== Short hnRNP R isoform versus EGFP anti-HA pull-downs from human HEK293TN cells after Benzonase treatment ==

Human HEK293TN cells were transfected with HA-tagged hnRNP R short isoform or HA-tagged EGFP. The short isoform lacks the N-terminal acidic domain. The cells were not irradiated and were lysed with Benzonase, a nuclease that digests DNA and RNA, before purification on anti-HA beads. Partners that remain are therefore less likely to be bridged by nucleic acids, although nuclease digestion also frees chromatin proteins into the lysate.

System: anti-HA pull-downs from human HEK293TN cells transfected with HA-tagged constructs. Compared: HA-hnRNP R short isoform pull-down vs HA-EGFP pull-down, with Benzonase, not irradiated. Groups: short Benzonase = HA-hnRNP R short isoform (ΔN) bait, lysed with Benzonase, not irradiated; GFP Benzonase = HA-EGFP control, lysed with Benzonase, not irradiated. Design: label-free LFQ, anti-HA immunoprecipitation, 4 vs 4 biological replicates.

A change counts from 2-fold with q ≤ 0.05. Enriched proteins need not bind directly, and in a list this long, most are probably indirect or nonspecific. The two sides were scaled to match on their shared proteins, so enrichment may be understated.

Of 787 proteins compared, 128 were enriched.

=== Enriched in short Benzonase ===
gene_name	fold_change	same_direction_in	q
Hnrnpr	420x	4/4	4e-10
Hnrnpul2	9.2x	4/4	4e-05
Rpl18a	8.5x	4/4	0.0001
Raly	8.2x	4/4	0.0002
Rplp0	7.8x	4/4	3e-05
Rpl14	7.1x	4/4	0.0002
Mrpl12	6.6x	4/4	0.0003
Hnrnpc	6x	4/4	4e-05
Rpl30	5.8x	4/4	0.0001
Srsf10	5.6x	4/4	0.007
Dhx30	4.9x	4/4	0.0003
Hnrnpa2b1	4.7x	4/4	0.0002
Rps13	4.6x	4/4	0.001
Rpl7a	4.6x	4/4	8e-05
Hnrnpl	4.4x	4/4	0.0005
Mrps26	4.3x	4/4	0.001
Rpl9	4.2x	4/4	0.004
Rpl12	4.2x	4/4	0.0002
Rpl13a	4.2x	4/4	0.003
Rpl35a	4.1x	4/4	0.0002
Mrpl15	4x	4/4	0.001
H2bc26/H2bu2	4x	4/4	0.002
Hnrnpa3	3.8x	4/4	0.0001
Srsf7	3.8x	4/4	0.006
Rpl3	3.7x	4/4	0.0001
Rpl10/Rpl10l	3.7x	4/4	0.001
Hnrnpa1	3.6x	4/4	0.0005
Polr2a	3.6x	4/4	0.001
Pabpc4	3.5x	4/4	0.006
Pgam5	3.5x	4/4	0.001
Rpl4	3.4x	4/4	0.0002
H4c1	3.4x	4/4	0.005
Senp3	3.4x	4/4	0.002
Rps12	3.4x	4/4	0.003
Srsf9	3.3x	4/4	0.004
Mrpl41	3.2x	4/4	0.002
Rpl27	3.2x	4/4	0.001
Nop10	3.1x	4/4	0.001
Syncrip	3.1x	4/4	0.004
Fxr2	3.1x	4/4	0.02
Rpl19	3.1x	4/4	0.0002
Gar1	3.1x	4/4	0.005
Rpl28	3.1x	4/4	0.0005
Nip7	3x	4/4	0.007
Phip	3x	4/4	0.009
Tra2b	3x	4/4	0.004
Banf1	2.9x	4/4	0.002
Rsf1	2.9x	4/4	0.04
Macroh2a1	2.9x	4/4	0.002
Rpl34	2.8x	4/4	0.001
Pbrm1	2.8x	4/4	0.02
Rpl22	2.8x	4/4	0.0003
Srsf6	2.8x	4/4	0.004
Eif4a3	2.8x	4/4	0.003
Ddx21	2.8x	4/4	0.001
Rpl6	2.8x	4/4	0.001
Spats2l	2.7x	4/4	0.001
Nop2	2.7x	4/4	0.004
Hnrnpu	2.6x	4/4	0.0005
Prmt1	2.6x	4/4	0.003
Rps8	2.6x	4/4	0.001
Baz1a	2.6x	4/4	0.01
Ddx50	2.6x	4/4	0.002
Hnrnpdl	2.6x	4/4	0.006
Rpl24	2.6x	4/4	0.001
Hnrnph1	2.6x	4/4	0.004
Fyttd1	2.5x	4/4	0.003
Hnrnpm	2.5x	4/4	0.02
Rpl36	2.5x	4/4	0.005
Magoh/Magohb	2.5x	4/4	0.004
Dhx9	2.5x	4/4	0.006
Ddb1	2.5x	4/4	0.03
Pwp1	2.4x	4/4	0.02
Rplp2	2.4x	4/4	0.002
Ilf3	2.4x	4/4	0.005
Srsf1	2.4x	4/4	0.01
Srsf5	2.4x	4/4	0.02
Rps29	2.3x	4/4	0.003
Polr2e	2.3x	4/4	0.009
Rbbp4	2.3x	4/4	0.04
Hist2h2aa1/H2ac20	2.3x	4/4	0.005
Hnrnpa0	2.3x	4/4	0.04
Rpl8	2.3x	4/4	0.002
Rpl27a	2.3x	4/4	0.008
Npm1	2.3x	4/4	0.007
Upf1	2.3x	4/4	0.008
Bcas2	2.3x	4/4	0.005
Elavl1	2.3x	4/4	0.02
Myo1d	2.3x	4/4	0.005
Wdr5	2.3x	4/4	0.006
Rpl37a	2.3x	4/4	0.001
Rpl32	2.3x	4/4	0.001
Srsf3	2.3x	4/4	0.03
Ilf2	2.3x	4/4	0.01
Igf2bp1	2.2x	4/4	0.008
Ybx1	2.2x	4/4	0.005
Macroh2a2	2.2x	4/4	0.008
Top2b	2.2x	4/4	0.004
Znf326	2.2x	4/4	0.006
Chtop	2.2x	4/4	0.005
Rnf2	2.2x	4/4	0.005
Myo5a	2.1x	4/4	0.02
Baz1b	2.1x	4/4	0.005
Rps4x	2.1x	4/4	0.009
Srpk2	2.1x	4/4	0.01
Rpl15	2.1x	4/4	0.03
Snrnp200	2.1x	4/4	0.009
Rps27l	2.1x	4/4	0.02
Dhx15	2.1x	4/4	0.01
Fmr1	2x	4/4	0.02
Sf3b3	2x	4/4	0.005
Snrpd2	2x	4/4	0.01
Snrpd3	2x	4/4	0.006
Top2a	2x	4/4	0.02
Fxr1	2x	4/4	0.006

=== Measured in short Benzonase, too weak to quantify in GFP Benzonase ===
gene_name	replicates_detected
Ralyl	4/4
Mrps35	4/4
Mrpl22	4/4
Strbp	4/4
Wdr18	4/4
Mrpl27	4/4
Mrps9	4/4
FAM120A	4/4
Mrpl39	4/4
Pabpn1	4/4
Mrps25	4/4
Hnrnpul1	4/4
Mrpl13	4/4

The enriched proteins include many cytoplasmic ribosomal proteins and a range of hnRNPs (Hnrnpul2, Raly, Hnrnpc, Hnrnpa1, Hnrnpa2b1, Hnrnpa3, Hnrnpl, Hnrnpm). Also enriched are SR splicing factors, the U5 snRNP helicase Snrnp200, the largest RNA polymerase II subunit and several histones. Mitochondrial ribosomal proteins may partly reflect nonspecific binding, and names are mouse orthologues because identification used mouse sequences.